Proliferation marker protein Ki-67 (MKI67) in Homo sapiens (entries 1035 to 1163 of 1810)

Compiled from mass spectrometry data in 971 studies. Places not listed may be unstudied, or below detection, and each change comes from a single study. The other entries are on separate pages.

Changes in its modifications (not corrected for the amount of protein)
S1628 phosphorylation (P46013): human BL-2 Burkitt lymphoma cells; 30 min anti-IgM stimulation vs unstimulated, both with DMSO solvent: 7.2-fold lower (n=2)
S1628 phosphorylation (P46013): human SW-480 colorectal adenocarcinoma cells; LB-100 (4 µM, 12 h) vs untreated: 2.2-fold higher (n=4)
S1636 phosphorylation (P46013): human SW-480 colorectal adenocarcinoma cells; LB-100 (4 µM, 12 h) vs untreated: 1.8-fold higher (n=4)
S1679 phosphorylation (P46013): human BL-2 Burkitt lymphoma cells; 30 min anti-IgM stimulation vs unstimulated, both with DMSO solvent: 2-fold lower (n=2)
S1679 phosphorylation (P46013): FACS-sorted erythroid cells from in vitro differentiation of human CD34+ hematopoietic stem and progenitor cells; orthochromatic stage vs polychromatophilic stage: 2.9-fold lower (n=4)
S1679 phosphorylation (P46013): human OVCAR5 ovarian cancer cells; cisplatin for 24 h vs untreated, V5-CT45 cells: 1.8-fold lower (n=4)
S1679 phosphorylation (P46013): human pancreatic ductal adenocarcinoma cells; copanlisib (24 h) vs vehicle control (24 h): 3-fold lower (n=3)
S1679 phosphorylation (P46013): human pancreatic ductal adenocarcinoma cells; copanlisib plus subasumstat (24 h) vs vehicle control (24 h): 3.1-fold lower (n=3)
S1679 phosphorylation (P46013): human retinal pigment epithelial cells; USP7 inhibitor (2 h) vs untreated: 1.5-fold lower (n=3)
S1679 phosphorylation (P46013): human retinal pigment epithelial cells; USP7 inhibitor (4 h) vs untreated: 1.4-fold lower (n=2)
S1679 phosphorylation (P46013): human RPE-1 retinal pigment epithelial cells; DYRK1A(WT)-SFB overexpression vs parental: 3.3-fold lower (n=4)
S1679 phosphorylation (P46013): human RPE-1 retinal pigment epithelial cells; kinase-dead DYRK1A(K188R)-SFB vs wild-type DYRK1A-SFB overexpression: 3.9-fold higher (n=4)
S1679 phosphorylation (P46013): human pluripotent stem cells differentiating into cerebral organoids; 4 days vs 0 min of differentiation: 1.5-fold lower (n=4)
S1679 phosphorylation (P46013): human pluripotent stem cells differentiating into cerebral organoids; 8 days vs 0 min of differentiation: 1.8-fold lower (n=4)
S1679 phosphorylation (P46013): human U251 glioblastoma cells; 10 µM ALGERNON (72 h) vs untreated: 2-fold higher (n=4)
S1689 phosphorylation (P46013): human SW-480 colorectal adenocarcinoma cells; LB-100 (4 µM, 12 h) vs untreated: 2.8-fold higher (n=4)
S1693 phosphorylation (P46013): human HaCaT cells; 10% serum (10 min) vs untreated: 2.2-fold higher (n=4)
S1693 phosphorylation (P46013): human PANC-1 pancreatic carcinoma cells; vvDD-IL2 vaccinia virus infection vs mock: 1.4-fold lower (n=4)
S1740 phosphorylation (P46013): human A549 cells; HBSS starvation (1 h) vs fed DMEM: 2.3-fold lower (n=6)
S1740 phosphorylation (P46013): human HaCaT cells; 10% serum (10 min) vs untreated: 5.3-fold lower (n=4)
S1740 phosphorylation (P46013): human PANC-1 pancreatic carcinoma cells; vvDD-IL2 vaccinia virus infection vs mock: 1.5-fold lower (n=4)
S1740 phosphorylation (P46013): human pancreatic ductal adenocarcinoma cells; copanlisib (24 h) vs vehicle control (24 h): 2.9-fold lower (n=3)
S1740 phosphorylation (P46013): human pancreatic ductal adenocarcinoma cells; copanlisib plus subasumstat (24 h) vs vehicle control (24 h): 2.6-fold lower (n=3)
S1740 phosphorylation (P46013): human RPE-1 retinal pigment epithelial cells; kinase-dead DYRK1A(K188R)-SFB vs wild-type DYRK1A-SFB overexpression: 1.6-fold higher (n=4)
S1740 phosphorylation (P46013): human SW-480 colorectal adenocarcinoma cells; LB-100 (4 µM, 12 h) vs untreated: 5.3-fold higher (n=4)
S1740 phosphorylation (P46013): human U251 glioblastoma cells; 10 µM ALGERNON (72 h) vs untreated: 1.9-fold higher (n=4)
S1750 phosphorylation (P46013): human BL-2 Burkitt lymphoma cells; 30 min anti-IgM stimulation vs unstimulated, both with DMSO solvent: 2.7-fold lower (n=2)
S1815 phosphorylation (P46013): human A549 cells; HBSS starvation (1 h) vs fed DMEM: 2.3-fold lower (n=6)
S1815 phosphorylation (P46013): human BE(2)-C MYCN-amplified neuroblastoma cells; vincristine vs untreated: 3.1-fold higher (n=3)
S1815 phosphorylation (P46013): human BL-2 Burkitt lymphoma cells; 30 min anti-IgM stimulation vs unstimulated, both with DMSO solvent: 5.7-fold lower (n=2)
S1815 phosphorylation (P46013): FACS-sorted erythroid cells from in vitro differentiation of human CD34+ hematopoietic stem and progenitor cells; orthochromatic stage vs polychromatophilic stage: 4.2-fold lower (n=4)
S1815 phosphorylation (P46013): human MIA PaCa-2 pancreatic cancer cells; MRTX1257 (24 h) vs DMSO: 1.6-fold lower (n=4)
S1815 phosphorylation (P46013): human RPE1 epithelial cells; DYRK1B-SFB overexpression (doxycycline, 36 h) vs DYRK1B control line: 10-fold lower (n=2)
S1815 phosphorylation (P46013): human RPE-1 retinal pigment epithelial cells; DYRK1A(WT)-SFB overexpression vs parental: 2.9-fold lower (n=4)
S1815 phosphorylation (P46013): human RPE-1 retinal pigment epithelial cells; kinase-dead DYRK1A(K188R)-SFB vs wild-type DYRK1A-SFB overexpression: 3.1-fold higher (n=4)
S1815 phosphorylation (P46013): human SW-480 colorectal adenocarcinoma cells; LB-100 (4 µM, 12 h) vs untreated: 3.2-fold higher (n=4)
S1861 phosphorylation (P46013): human BL-2 Burkitt lymphoma cells; 30 min anti-IgM stimulation vs unstimulated, both with DMSO solvent: 3.5-fold lower (n=2)
S1861 phosphorylation (P46013): human foreskin fibroblast HFF-1 cells; monkeypox virus infection (12 h) vs mock: 4.3-fold lower (n=5)
S1861 phosphorylation (P46013): human ML-1 cells; 10% serum (10 min) vs untreated: 3-fold lower (n=4)
S1861 phosphorylation (P46013): human OVCAR5 ovarian cancer cells; cisplatin for 24 h vs untreated, V5-CT45 cells: 15-fold higher (n=4)
S1861 phosphorylation (P46013): human PANC-1 pancreatic carcinoma cells; vvDD-IL2 vaccinia virus infection vs mock: 1.5-fold lower (n=4)
S1861 phosphorylation (P46013): human pancreatic ductal adenocarcinoma cells; copanlisib (24 h) vs vehicle control (24 h): 2-fold lower (n=3)
S1861 phosphorylation (P46013): human pancreatic ductal adenocarcinoma cells; copanlisib plus subasumstat (24 h) vs vehicle control (24 h): 2-fold lower (n=3)
S1861 phosphorylation (P46013): human retinal pigment epithelial cells; USP7 inhibitor (2 h) vs untreated: 1.4-fold lower (n=3)
S1861 phosphorylation (P46013): human retinal pigment epithelial cells; USP7 inhibitor (4 h) vs untreated: 1.4-fold lower (n=2)
S1861 phosphorylation (P46013): human RPE1 epithelial cells; DYRK1B-SFB overexpression (doxycycline, 36 h) vs DYRK1B control line: 2.1-fold lower (n=2)
S1861 phosphorylation (P46013): human pluripotent stem cells differentiating into cerebral organoids; 4 days vs 0 min of differentiation: 1.5-fold lower (n=4)
S1861 phosphorylation (P46013): human pluripotent stem cells differentiating into cerebral organoids; 8 days vs 0 min of differentiation: 1.7-fold lower (n=4)
S1864 phosphorylation (P46013): human OVCAR5 ovarian cancer cells; cisplatin for 24 h vs untreated, V5-CT45 cells: 2-fold higher (n=4)
S1937 phosphorylation (P46013): human 5637 bladder cancer cells; hypoxia and glucose deprivation vs normoxia and glucose-replete: quantified only in 5637 normoxia (n=3)
S1937 phosphorylation (P46013): human A549 cells; HBSS starvation (1 h) vs fed DMEM: 3.2-fold lower (n=6)
S1937 phosphorylation (P46013): human BL-2 Burkitt lymphoma cells; 30 min anti-IgM stimulation vs unstimulated, both with DMSO solvent: 4.3-fold lower (n=2)
S1937 phosphorylation (P46013): human cardiac myocytes (HCM) in culture; 10% serum (10 min) vs untreated: 2.3-fold lower (n=4)
S1937 phosphorylation (P46013): human HCT116 cells; Salmonella infection (30 min) vs uninfected: 2.8-fold lower (n=3)
S1937 phosphorylation (P46013): human HCT116 cells; Salmonella infection (2 h) vs uninfected: 4.2-fold lower (n=3)
S1937 phosphorylation (P46013): human Jurkat T cells; activation for 18 h vs unstimulated: 1.6-fold higher (n=3)
S1937 phosphorylation (P46013): human MIA PaCa-2 pancreatic cancer cells; MRTX1257 (24 h) vs DMSO: 2.3-fold lower (n=4)
S1937 phosphorylation (P46013): human OVCAR5 ovarian cancer cells; cisplatin for 24 h vs untreated, V5 control cells: 1.9-fold lower (n=4)
S1937 phosphorylation (P46013): human PANC-1 pancreatic carcinoma cells; vvDD-IL2 vaccinia virus infection vs mock: 1.6-fold lower (n=4)
S1937 phosphorylation (P46013): human RPE1 epithelial cells; DYRK1B-SFB overexpression (doxycycline, 36 h) vs DYRK1B control line: 6.2-fold lower (n=2)
S1937 phosphorylation (P46013): human RPE-1 retinal pigment epithelial cells; DYRK1A(WT)-SFB overexpression vs parental: 2.8-fold lower (n=4)
S1937 phosphorylation (P46013): human RPE-1 retinal pigment epithelial cells; kinase-dead DYRK1A(K188R)-SFB vs wild-type DYRK1A-SFB overexpression: 3.3-fold higher (n=4)
S1937 phosphorylation (P46013): human pluripotent stem cells differentiating into cerebral organoids; 4 days vs 0 min of differentiation: 1.4-fold lower (n=4)
S1937 phosphorylation (P46013): human pluripotent stem cells differentiating into cerebral organoids; 8 days vs 0 min of differentiation: 1.5-fold lower (n=4)
S1937 phosphorylation (P46013): human SW-480 colorectal adenocarcinoma cells; LB-100 (4 µM, 12 h) vs untreated: 2.1-fold higher (n=4)
S1937 phosphorylation (P46013): human SW837 colorectal cancer cells; MRTX1257 (24 h) vs DMSO: 1.3-fold lower (n=4)
S1937 phosphorylation (P46013): human SW837 colorectal cancer cells; MRTX1257 (72 h) vs DMSO: 2.4-fold lower (n=4)
S1937 phosphorylation (P46013): human U251 glioblastoma cells; 10 µM ALGERNON (72 h) vs untreated: 2.7-fold higher (n=4)
S1970 phosphorylation (P46013): human pancreatic ductal adenocarcinoma cells; copanlisib plus subasumstat (24 h) vs vehicle control (24 h): 1.6-fold lower (n=3)
S1983 phosphorylation (P46013): human DLD-1 cells; 10% serum (10 min) vs untreated: 1.9-fold higher (n=4)
S1983 phosphorylation (P46013): human ML-1 cells; 10% serum (10 min) vs untreated: 1.6-fold higher (n=4)
S1983 phosphorylation (P46013): human OVCAR5 ovarian cancer cells; cisplatin for 24 h vs untreated, V5-CT45 cells: 2.2-fold higher (n=4)
S1983 phosphorylation (P46013): human PANC-1 pancreatic carcinoma cells; vvDD-IL2 vaccinia virus infection vs mock: 1.5-fold lower (n=4)
S1983 phosphorylation (P46013): human pluripotent stem cells differentiating into cerebral organoids; 4 days vs 0 min of differentiation: 1.7-fold lower (n=4)
S1983 phosphorylation (P46013): human pluripotent stem cells differentiating into cerebral organoids; 8 days vs 0 min of differentiation: 1.9-fold lower (n=4)
S1994 phosphorylation (P46013): human U251 glioblastoma cells; 10 µM ALGERNON (72 h) vs untreated: 1.7-fold higher (n=4)
S2002 phosphorylation (P46013): human BL-2 Burkitt lymphoma cells; 30 min anti-IgM stimulation vs unstimulated, both with DMSO solvent: 6.9-fold lower (n=2)
S2002 phosphorylation (P46013): human retinal pigment epithelial cells; USP7 inhibitor (4 h) vs untreated: 1.5-fold lower (n=2)
S2002 phosphorylation (P46013): human retinal pigment epithelial cells; okadaic acid vs untreated: 2.3-fold higher (n=3)
S2002 phosphorylation (P46013): human RPE-1 retinal pigment epithelial cells; DYRK1A(WT)-SFB overexpression vs parental: 3-fold lower (n=4)
S2002 phosphorylation (P46013): human RPE-1 retinal pigment epithelial cells; kinase-dead DYRK1A(K188R)-SFB vs wild-type DYRK1A-SFB overexpression: 3.5-fold higher (n=4)
S2002 phosphorylation (P46013): human SW-480 colorectal adenocarcinoma cells; LB-100 (4 µM, 12 h) vs untreated: 3.2-fold higher (n=4)
S2022 phosphorylation (P46013): human PANC-1 pancreatic carcinoma cells; vvDD-IL2 vaccinia virus infection vs mock: 1.4-fold lower (n=4)
S2105 phosphorylation (P46013): human OVCAR5 ovarian cancer cells; cisplatin for 24 h vs untreated, V5 control cells: 1.5-fold higher (n=4)
S2105 phosphorylation (P46013): human RPE1 epithelial cells; DYRK1B-SFB overexpression (doxycycline, 36 h) vs DYRK1B control line: 1.4-fold lower (n=2)
S2105 phosphorylation (P46013): human RPE-1 retinal pigment epithelial cells; DYRK1A(WT)-SFB overexpression vs parental: 2.1-fold lower (n=4)
S2105 phosphorylation (P46013): human RPE-1 retinal pigment epithelial cells; kinase-dead DYRK1A(K188R)-SFB vs wild-type DYRK1A-SFB overexpression: 1.7-fold higher (n=4)
S2105 phosphorylation (P46013): human pluripotent stem cells differentiating into cerebral organoids; 4 days vs 0 min of differentiation: 1.3-fold lower (n=4)
S2105 phosphorylation (P46013): human pluripotent stem cells differentiating into cerebral organoids; 8 days vs 0 min of differentiation: 1.4-fold lower (n=4)
S2135 phosphorylation (P46013): human A549 cells; HBSS starvation (1 h) vs fed DMEM: 4-fold lower (n=6)
S2135 phosphorylation (P46013): human BL-2 Burkitt lymphoma cells; 30 min anti-IgM stimulation vs unstimulated, both with DMSO solvent: 3.3-fold lower (n=2)
S2135 phosphorylation (P46013): human PANC-1 pancreatic carcinoma cells; vvDD-IL2 vaccinia virus infection vs mock: 1.9-fold lower (n=4)
S2135 phosphorylation (P46013): human RPE-1 retinal pigment epithelial cells; DYRK1A(WT)-SFB overexpression vs parental: 3.6-fold lower (n=4)
S2135 phosphorylation (P46013): human RPE-1 retinal pigment epithelial cells; kinase-dead DYRK1A(K188R)-SFB vs wild-type DYRK1A-SFB overexpression: 4-fold higher (n=4)
S2223 phosphorylation (P46013): human BE(2)-C MYCN-amplified neuroblastoma cells; vincristine vs untreated: 7.8-fold higher (n=3)
S2223 phosphorylation (P46013): human cardiac myocytes (HCM) in culture; 10% serum (10 min) vs untreated: 1.6-fold higher (n=4)
S2223 phosphorylation (P46013): human HCT116 cells; Salmonella infection for 2 h vs 30 min: 1.7-fold lower (n=3)
S2223 phosphorylation (P46013): human OVCAR5 ovarian cancer cells; cisplatin for 24 h vs untreated, V5 control cells: 1.6-fold higher (n=4)
S2223 phosphorylation (P46013): human PANC-1 pancreatic carcinoma cells; vvDD-IL2 vaccinia virus infection vs mock: 1.4-fold lower (n=4)
S2223 phosphorylation (P46013): human pancreatic ductal adenocarcinoma cells; copanlisib (24 h) vs vehicle control (24 h): 1.7-fold lower (n=3)
S2223 phosphorylation (P46013): human pancreatic ductal adenocarcinoma cells; copanlisib plus subasumstat (24 h) vs vehicle control (24 h): 1.9-fold lower (n=3)
S2223 phosphorylation (P46013): human RPE-1 retinal pigment epithelial cells; DYRK1A(WT)-SFB overexpression vs parental: 3.5-fold lower (n=4)
S2223 phosphorylation (P46013): human RPE-1 retinal pigment epithelial cells; kinase-dead DYRK1A(K188R)-SFB vs wild-type DYRK1A-SFB overexpression: 3.1-fold higher (n=4)
S2223 phosphorylation (P46013): human skin-derived mast cells cultured from skin; SCF (8 min) vs untreated: 2.6-fold higher (n=3)
S2223 phosphorylation (P46013): human skin-derived mast cells cultured from skin; SCF (30 min) vs untreated: 3.6-fold higher (n=3)
S2223 phosphorylation (P46013): human skin-derived mast cells cultured from foreskin tissue; SCF (8 min) vs untreated: 2.6-fold higher (n=3)
S2223 phosphorylation (P46013): human skin-derived mast cells cultured from foreskin tissue; SCF (30 min) vs untreated: 3.6-fold higher (n=3)
S2223 phosphorylation (P46013): human U251 glioblastoma cells; 10 µM ALGERNON (72 h) vs untreated: 1.9-fold higher (n=4)
S2299 phosphorylation (P46013): human A549 cells; HBSS starvation (1 h) vs fed DMEM: 3.8-fold lower (n=6)
S2299 phosphorylation (P46013): human BL-2 Burkitt lymphoma cells; 30 min anti-IgM stimulation vs unstimulated, both with DMSO solvent: 3.9-fold lower (n=2)
S2299 phosphorylation (P46013): human HCT116 cells; Salmonella infection (30 min) vs uninfected: 3.6-fold lower (n=3)
S2299 phosphorylation (P46013): human HCT116 cells; Salmonella infection (2 h) vs uninfected: 4.9-fold lower (n=3)
S2299 phosphorylation (P46013): human PANC-1 pancreatic carcinoma cells; vvDD-IL2 vaccinia virus infection vs mock: 1.5-fold lower (n=4)
S2299 phosphorylation (P46013): human SW-480 colorectal adenocarcinoma cells; LB-100 (4 µM, 12 h) vs untreated: 2.3-fold higher (n=4)
S2299 phosphorylation (P46013): human U251 glioblastoma cells; 10 µM ALGERNON (72 h) vs untreated: 2.1-fold higher (n=4)
S2344 phosphorylation (P46013): human pancreatic ductal adenocarcinoma cells; copanlisib (24 h) vs vehicle control (24 h): 1.6-fold lower (n=3)
S2344 phosphorylation (P46013): human pancreatic ductal adenocarcinoma cells; copanlisib plus subasumstat (24 h) vs vehicle control (24 h): 1.7-fold lower (n=3)
S2344 phosphorylation (P46013): human retinal pigment epithelial cells; USP7 inhibitor (2 h) vs untreated: 1.6-fold lower (n=3)
S2344 phosphorylation (P46013): human retinal pigment epithelial cells; USP7 inhibitor (4 h) vs untreated: 1.7-fold lower (n=2)
S2344 phosphorylation (P46013): human RPE1 epithelial cells; DYRK1B-SFB overexpression (doxycycline, 36 h) vs DYRK1B control line: 1.4-fold lower (n=2)
S2344 phosphorylation (P46013): human skin-derived mast cells cultured from skin; SCF (8 min) vs untreated: 2-fold higher (n=3)
S2344 phosphorylation (P46013): human skin-derived mast cells cultured from skin; SCF (30 min) vs untreated: 3.2-fold higher (n=3)
S2344 phosphorylation (P46013): human skin-derived mast cells cultured from foreskin tissue; SCF (8 min) vs untreated: 2-fold higher (n=3)
S2344 phosphorylation (P46013): human skin-derived mast cells cultured from foreskin tissue; SCF (30 min) vs untreated: 3.2-fold higher (n=3)
S2344 phosphorylation (P46013): human pluripotent stem cells differentiating into cerebral organoids; 4 days vs 0 min of differentiation: 1.3-fold lower (n=4)
S2344 phosphorylation (P46013): human pluripotent stem cells differentiating into cerebral organoids; 8 days vs 0 min of differentiation: 1.4-fold lower (n=4)
S2344 phosphorylation (P46013): human U251 glioblastoma cells; 10 µM ALGERNON (72 h) vs untreated: 1.5-fold higher (n=4)
S2344 phosphorylation (P46013): orthotopic xenograft tumours of human HPAF-II pancreatic cancer cells in NSG mice; ETC-159 (56 h) vs vehicle: 5.7-fold lower (n=5)
S235 phosphorylation (P46013): human PANC-1 pancreatic carcinoma cells; vvDD-IL2 vaccinia virus infection vs mock: 1.8-fold lower (n=4)